## Chlamydomonas reinhardtii CHLRE_06g307750v5, Uncharacterized protein

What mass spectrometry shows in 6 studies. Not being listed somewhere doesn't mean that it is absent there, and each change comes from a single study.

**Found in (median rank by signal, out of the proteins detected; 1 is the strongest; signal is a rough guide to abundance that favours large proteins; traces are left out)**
cultured cells; rank 1800 of 3400 (5 studies, 1300 to 3500)

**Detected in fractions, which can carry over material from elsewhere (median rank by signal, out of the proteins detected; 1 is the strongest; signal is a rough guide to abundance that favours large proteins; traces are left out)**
cultured cells, extracellular vesicles; rank 380 of 1400 (1 study)

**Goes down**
high light for 24 h vs normal light — Chlamydomonas reinhardtii cells grown photoautotrophically in TP medium (strains CC-124, CC-125 and CC-4375 IFT46::YFP) — quantified only in normal light (n=12)